**mrpl-13 Mitochondrial Ribosomal Protein, Large in Caenorhabditis elegans**

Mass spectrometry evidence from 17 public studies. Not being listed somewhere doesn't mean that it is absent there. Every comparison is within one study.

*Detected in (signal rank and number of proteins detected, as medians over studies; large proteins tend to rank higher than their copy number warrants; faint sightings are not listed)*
- whole animal: no. 1900 of 5000 (3 studies, 1800 to 2200)
- young adult: no. 2100 of 5200 (2 studies, 1500 to 2600)
- gonad: no. 1500 of 2500 (1 study)
- whole body: no. 2500 of 5100 (4 studies, 1200 to 3100)
- larva: no. 2100 of 3300 (1 study)
- whole organism: no. 2400 of 4500 (5 studies, 1900 to 3100)

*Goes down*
- added Sip1 vs no added chaperone [insoluble fraction of lysate from non-synchronized hsp-17 deletion Caenorhabditis elegans heated at 37 °C]: 2.3-fold (n=4)
- day 5 vs day 1 of adulthood, wild type [whole adult C. elegans worms]: 1.7-fold (n=4)
- day 15 vs day 1 of adulthood, wild type [whole adult C. elegans worms]: 9.8-fold (n=4)

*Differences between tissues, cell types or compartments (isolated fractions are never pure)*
- gonad vs intestine, single-worm tissue [Caenorhabditis elegans]: 5.3-fold higher (n=6)